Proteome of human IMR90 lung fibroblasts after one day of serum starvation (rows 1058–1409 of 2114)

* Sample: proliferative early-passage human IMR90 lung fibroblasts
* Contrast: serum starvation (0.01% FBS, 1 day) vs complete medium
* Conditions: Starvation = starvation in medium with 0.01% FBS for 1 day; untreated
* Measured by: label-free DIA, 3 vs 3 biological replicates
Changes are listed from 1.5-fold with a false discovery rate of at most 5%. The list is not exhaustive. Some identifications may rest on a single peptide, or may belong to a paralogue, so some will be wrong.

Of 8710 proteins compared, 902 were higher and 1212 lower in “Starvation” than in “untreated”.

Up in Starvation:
F2RL1: 1.8x, 3/3 agree; QPCTL: 1.8x, 3/3 agree; FBXL4: 1.8x, 2/2 agree; HDHD3: 1.8x, 3/3 agree; IRF2BPL: 1.8x, 3/3 agree; LGALS3BP: 1.8x, 3/3 agree; LIPA: 1.8x, 3/3 agree; CUL9: 1.8x, 3/3 agree; TBCEL: 1.8x, 3/3 agree; ACSS1: 1.8x, 3/3 agree; ABCA1: 1.8x, 3/3 agree; FUCA1: 1.8x, 3/3 agree; ARSA: 1.8x, 3/3 agree; ANKRD44: 1.8x, 3/3 agree; ROR2: 1.8x, 3/3 agree; TYMP: 1.8x, 3/3 agree; MAP1LC3A: 1.8x, 3/3 agree; TKT: 1.8x, 3/3 agree; TLCD1: 1.8x, 3/3 agree; PYGB: 1.8x, 3/3 agree.
LTBP3: 1.8x, 3/3 agree; GNAI1: 1.8x, 3/3 agree; PRKAB1: 1.8x, 3/3 agree; CD46: 1.8x, 3/3 agree; AGL: 1.8x, 3/3 agree; EPB41: 1.8x, 3/3 agree; CCS: 1.8x, 3/3 agree; GABARAPL1: 1.8x, 3/3 agree; CDKN1B: 1.8x, 3/3 agree; PCYOX1: 1.8x, 3/3 agree; GNB2: 1.8x, 3/3 agree; SH3D19: 1.8x, 3/3 agree; NAXD: 1.8x, 3/3 agree; GNAI2: 1.8x, 3/3 agree; ITPKB: 1.8x, 3/3 agree; LGALSL: 1.8x, 3/3 agree; TK2: 1.8x, 3/3 agree; STK32C: 1.8x, 3/3 agree; FAM8A1: 1.8x, 3/3 agree; CALB2: 1.8x, 3/3 agree.
COMT: 1.8x, 3/3 agree; TPP1: 1.8x, 3/3 agree; ACOT13: 1.8x, 3/3 agree; ALAS1: 1.8x, 3/3 agree; ANXA3: 1.8x, 3/3 agree; STOM: 1.8x, 3/3 agree; DECR2: 1.8x, 3/3 agree; SVIL: 1.8x, 3/3 agree; SOX9: 1.8x, 3/3 agree; NECTIN1: 1.8x, 3/3 agree; EHD3: 1.8x, 3/3 agree; MIA2: 1.8x, 3/3 agree; LIF: 1.8x, 3/3 agree; ABCC1: 1.8x, 3/3 agree; PTGS1: 1.8x, 3/3 agree; WDR81: 1.8x, 3/3 agree; CDC42BPA: 1.8x, 3/3 agree; ALDH3A2: 1.8x, 3/3 agree; RRAS: 1.8x, 3/3 agree; GSDMA: 1.8x, 3/3 agree.
RAB5B: 1.8x, 3/3 agree; FNTA: 1.8x, 3/3 agree; SSH3: 1.7x, 3/3 agree; PNPLA8: 1.7x, 3/3 agree; ROBO2: 1.7x, 3/3 agree; PHYKPL: 1.7x, 3/3 agree; RNPEPL1: 1.7x, 3/3 agree; PEX12: 1.7x, 3/3 agree; GNB1: 1.7x, 3/3 agree; TATDN3: 1.7x, 3/3 agree; PLSCR1: 1.7x, 3/3 agree; UGDH: 1.7x, 3/3 agree; RGS3: 1.7x, 3/3 agree; RND3: 1.7x, 3/3 agree; LRRC1: 1.7x, 3/3 agree; B9D1: 1.7x, 2/2 agree; PHAF1: 1.7x, 3/3 agree; TOMM40L: 1.7x, 3/3 agree; LMBRD1: 1.7x, 3/3 agree; DPYSL4: 1.7x, 3/3 agree.
H6PD: 1.7x, 3/3 agree; PACS2: 1.7x, 3/3 agree; CCDC80: 1.7x, 3/3 agree; SLC7A5: 1.7x, 3/3 agree; ASAP3: 1.7x, 3/3 agree; DPP7: 1.7x, 3/3 agree; SAV1: 1.7x, 3/3 agree; PSAP: 1.7x, 3/3 agree; MMP14: 1.7x, 3/3 agree; PBLD: 1.7x, 3/3 agree; EPB41L2: 1.7x, 3/3 agree; FES: 1.7x, 3/3 agree; OSCP1: 1.7x, 3/3 agree; HEBP1: 1.7x, 3/3 agree; WDR19: 1.7x, 3/3 agree; SARS1: 1.7x, 3/3 agree; RHBDF1: 1.7x, 3/3 agree; PIGB: 1.7x, 3/3 agree; SLC44A2: 1.7x, 3/3 agree; IDS: 1.7x, 3/3 agree.
HDAC10: 1.7x, 3/3 agree; SLC25A42: 1.7x, 3/3 agree; BCAS3: 1.7x, 3/3 agree; ACADS: 1.7x, 3/3 agree; PLA2G4C: 1.7x, 3/3 agree; RAB3IL1: 1.7x, 3/3 agree; SCARB1: 1.7x, 3/3 agree; ACO1: 1.7x, 3/3 agree; DBI: 1.7x, 3/3 agree; GNB4: 1.7x, 3/3 agree; FAM171B: 1.7x, 3/3 agree; TXNRD1: 1.7x, 3/3 agree; SERPINB1: 1.7x, 3/3 agree; APOBEC3G: 1.7x, 3/3 agree; PLD1: 1.7x, 3/3 agree; AACS: 1.7x, 3/3 agree; AEBP1: 1.7x, 3/3 agree; BORCS6: 1.7x, 3/3 agree; ABCB8: 1.7x, 3/3 agree; ALDOA: 1.7x, 3/3 agree.
UBFD1: 1.7x, 3/3 agree; PHPT1: 1.7x, 3/3 agree; CPT1C: 1.7x, 3/3 agree; TMEM260: 1.7x, 3/3 agree; LACC1: 1.7x, 3/3 agree; MAN2B2: 1.7x, 3/3 agree; SLC31A1: 1.7x, 3/3 agree; RAB6A: 1.7x, 3/3 agree; LMF1: 1.7x, 3/3 agree; NR3C2: 1.7x, 3/3 agree; NADSYN1: 1.7x, 3/3 agree; PCDHGC3: 1.7x, 3/3 agree; PDLIM3: 1.7x, 3/3 agree; TMBIM1: 1.7x, 3/3 agree; SYNPO: 1.7x, 3/3 agree; RNF146: 1.7x, 3/3 agree; ZFYVE21: 1.7x, 3/3 agree; EYA4: 1.7x, 3/3 agree; GDAP1: 1.7x, 3/3 agree; NUCKS1: 1.7x, 3/3 agree.
CBARP: 1.7x, 3/3 agree; TMEM51: 1.7x, 3/3 agree; AMPD3: 1.7x, 3/3 agree; RHBDD3: 1.7x, 3/3 agree; MAPK3: 1.7x, 3/3 agree; RAP2B: 1.7x, 3/3 agree; PITPNM2: 1.7x, 3/3 agree; SH3BGRL2: 1.7x, 3/3 agree; RHOBTB3: 1.7x, 3/3 agree; FLRT3: 1.7x, 3/3 agree; PNPLA4: 1.7x, 3/3 agree; KYAT3: 1.7x, 3/3 agree; SEPTIN6: 1.7x, 3/3 agree; DNPH1: 1.7x, 3/3 agree; CRABP2: 1.7x, 3/3 agree; PCBP3: 1.7x, 3/3 agree; NAT9: 1.7x, 3/3 agree; GBA1: 1.7x, 3/3 agree; PSMB10: 1.7x, 3/3 agree; CAPG: 1.7x, 3/3 agree.
RRM2B: 1.7x, 3/3 agree; EIF4E3: 1.7x, 3/3 agree; ZFTRAF1: 1.7x, 3/3 agree; RDH11: 1.7x, 3/3 agree; ESYT2: 1.7x, 3/3 agree; MPZL1: 1.7x, 3/3 agree; SLC8B1: 1.7x, 3/3 agree; CNNM2: 1.7x, 3/3 agree; DYNC2LI1: 1.7x, 3/3 agree; FCGRT: 1.7x, 3/3 agree; PHTF2: 1.7x, 3/3 agree; HSPB6: 1.7x, 3/3 agree; RRAS2: 1.7x, 3/3 agree; TALDO1: 1.7x, 3/3 agree; ACSF3: 1.7x, 3/3 agree; DCN: 1.7x, 3/3 agree.

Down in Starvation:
COPRS: 1.9x, 3/3 agree; MAGI3: 1.9x, 3/3 agree; SIRT1: 1.9x, 3/3 agree; ADGRG6: 1.9x, 3/3 agree; CIZ1: 1.9x, 3/3 agree; SCARA3: 1.9x, 3/3 agree; FBRSL1: 1.9x, 3/3 agree; CABLES2: 1.9x, 3/3 agree; CCDC71L: 1.9x, 3/3 agree; NDOR1: 1.9x, 3/3 agree; RASAL2: 1.9x, 3/3 agree; TAF10: 1.9x, 3/3 agree; AGGF1: 1.9x, 3/3 agree; EXOSC9: 1.9x, 3/3 agree; LAPTM4B: 1.9x, 3/3 agree; MMP1: 1.9x, 3/3 agree; TRDMT1: 1.9x, 3/3 agree; FRG1: 1.9x, 3/3 agree; GLTP: 1.9x, 3/3 agree; GPATCH4: 1.9x, 3/3 agree; NCBP2AS2: 1.9x, 3/3 agree; CENPB: 1.9x, 3/3 agree; FBLN1: 1.9x, 3/3 agree.
KLF16: 1.9x, 3/3 agree; LCOR: 1.9x, 3/3 agree; LBH: 1.9x, 3/3 agree; COL11A1: 1.9x, 2/2 agree; CARMIL2: 1.9x, 3/3 agree; TELO2: 1.9x, 3/3 agree; DUSP14: 1.9x, 3/3 agree; SUV39H2: 1.9x, 3/3 agree; TOMM34: 1.9x, 3/3 agree; TAF1B: 1.9x, 3/3 agree; MORC3: 1.9x, 3/3 agree; DDX55: 1.9x, 3/3 agree; SYNE2: 1.9x, 3/3 agree; BRD7: 1.9x, 3/3 agree; SRPK1: 1.9x, 3/3 agree; MAGEH1: 1.9x, 3/3 agree; CMSS1: 1.9x, 3/3 agree; TOE1: 1.9x, 3/3 agree; KIFC3: 1.9x, 3/3 agree; PDS5A: 1.9x, 3/3 agree; ST3GAL4: 1.9x, 3/3 agree; RNF26: 1.9x, 3/3 agree; PLAUR: 1.9x, 3/3 agree.
CHD9: 1.9x, 3/3 agree; QSER1: 1.9x, 3/3 agree; PMS2: 1.9x, 3/3 agree; PIEZO1: 1.9x, 3/3 agree; DPH6: 1.9x, 3/3 agree; ARL6IP1: 1.9x, 3/3 agree; RPS6KA4: 1.9x, 3/3 agree; H1-5: 1.9x, 3/3 agree; BCL7B: 1.9x, 3/3 agree; NUS1: 1.9x, 3/3 agree; CHD1L: 1.9x, 3/3 agree; RNF128: 1.9x, 2/2 agree; TLE1: 1.9x, 3/3 agree; NDC1: 1.9x, 3/3 agree; CENATAC: 1.9x, 3/3 agree; PCBP4: 1.9x, 3/3 agree; NEFM: 1.9x, 3/3 agree; ATF6: 1.9x, 3/3 agree; ELP3: 1.9x, 3/3 agree; ESS2: 1.9x, 3/3 agree; ANP32E: 1.9x, 3/3 agree; UBAP2: 1.9x, 3/3 agree; NPTX1: 1.9x, 3/3 agree.
BAZ1B: 1.8x, 3/3 agree; C9orf78: 1.8x, 3/3 agree; TBC1D2: 1.8x, 3/3 agree; PLEKHB2: 1.8x, 3/3 agree; DPYD: 1.8x, 3/3 agree; TIMM8B: 1.8x, 3/3 agree; NBR1: 1.8x, 3/3 agree; PBX3: 1.8x, 3/3 agree; ANKRD39: 1.8x, 3/3 agree; CCDC85C: 1.8x, 3/3 agree; IRF2: 1.8x, 2/2 agree; SPIN1: 1.8x, 3/3 agree; TAX1BP1: 1.8x, 3/3 agree; COX11: 1.8x, 3/3 agree; JUNB: 1.8x, 3/3 agree; USP42: 1.8x, 3/3 agree; TBC1D9: 1.8x, 3/3 agree; WRAP53: 1.8x, 3/3 agree; ADAM19: 1.8x, 3/3 agree; NAF1: 1.8x, 3/3 agree; SAMD1: 1.8x, 3/3 agree; CRIPT: 1.8x, 3/3 agree; MEA1: 1.8x, 3/3 agree.
LIMK2: 1.8x, 3/3 agree; ZMYM1: 1.8x, 3/3 agree; ZMYND11: 1.8x, 3/3 agree; MLLT10: 1.8x, 2/2 agree; CDK5RAP2: 1.8x, 3/3 agree; EAPP: 1.8x, 3/3 agree; H1-4: 1.8x, 3/3 agree; CEP76: 1.8x, 3/3 agree; COQ2: 1.8x, 2/2 agree; ADGRG1: 1.8x, 3/3 agree; PLEKHG4B: 1.8x, 3/3 agree; MSL1: 1.8x, 3/3 agree; SBNO1: 1.8x, 3/3 agree; NSMCE4A: 1.8x, 3/3 agree; UCK1: 1.8x, 3/3 agree; SAP30: 1.8x, 3/3 agree; SMC1A: 1.8x, 3/3 agree; DROSHA: 1.8x, 3/3 agree; SPOUT1: 1.8x, 3/3 agree; REEP4: 1.8x, 3/3 agree; NFU1: 1.8x, 3/3 agree; ODF2: 1.8x, 3/3 agree; MYCBP: 1.8x, 3/3 agree.
H2AC21: 1.8x, 3/3 agree; NABP1: 1.8x, 3/3 agree; RNF168: 1.8x, 2/2 agree; RNF220: 1.8x, 3/3 agree; GMEB1: 1.8x, 3/3 agree; CHAC2: 1.8x, 3/3 agree; PBX2: 1.8x, 3/3 agree; ZNHIT3: 1.8x, 3/3 agree; STAG2: 1.8x, 3/3 agree; PHLPP2: 1.8x, 3/3 agree; NCOR2: 1.8x, 3/3 agree; PAGR1: 1.8x, 3/3 agree; WSB2: 1.8x, 3/3 agree; RPA2: 1.8x, 3/3 agree; NR2F2: 1.8x, 3/3 agree; KEAP1: 1.8x, 3/3 agree; EXOSC6: 1.8x, 3/3 agree; TFPT: 1.8x, 3/3 agree; ATP10A: 1.8x, 3/3 agree; UNC93B1: 1.8x, 3/3 agree; CEP290: 1.8x, 3/3 agree; SPATA33: 1.8x, 3/3 agree; CXXC5: 1.8x, 2/2 agree.
RBM24: 1.8x, 2/2 agree; CDK5RAP1: 1.8x, 3/3 agree; C5orf22: 1.8x, 3/3 agree; MARCHF7: 1.8x, 3/3 agree; WBP4: 1.8x, 3/3 agree; POLR1E: 1.8x, 3/3 agree; BRD9: 1.8x, 3/3 agree; FOXP1: 1.8x, 3/3 agree; SMARCD1: 1.8x, 3/3 agree; SLIT2: 1.8x, 3/3 agree; PPP1R13L: 1.8x, 3/3 agree; SCARF2: 1.8x, 3/3 agree; AMIGO2: 1.8x, 3/3 agree; RNF115: 1.8x, 3/3 agree; SLC6A6: 1.8x, 3/3 agree; CORO1A: 1.8x, 3/3 agree; HPF1: 1.8x, 3/3 agree; NACC1: 1.8x, 3/3 agree; ORC4: 1.8x, 3/3 agree; CRISPLD2: 1.8x, 3/3 agree; NRM: 1.8x, 3/3 agree; PRKRIP1: 1.7x, 3/3 agree; NSD3: 1.7x, 3/3 agree.
MED15: 1.7x, 3/3 agree; SLX9: 1.7x, 3/3 agree; CEP43: 1.7x, 3/3 agree; POMP: 1.7x, 3/3 agree; SLC4A1AP: 1.7x, 3/3 agree; OARD1: 1.7x, 3/3 agree; WIZ: 1.7x, 3/3 agree; GALNT6: 1.7x, 3/3 agree; NCOA6: 1.7x, 3/3 agree; MAP2K3: 1.7x, 3/3 agree; SSBP3: 1.7x, 3/3 agree; GUCD1: 1.7x, 3/3 agree; PDSS1: 1.7x, 3/3 agree; GABPB1: 1.7x, 3/3 agree; RPLP1: 1.7x, 3/3 agree.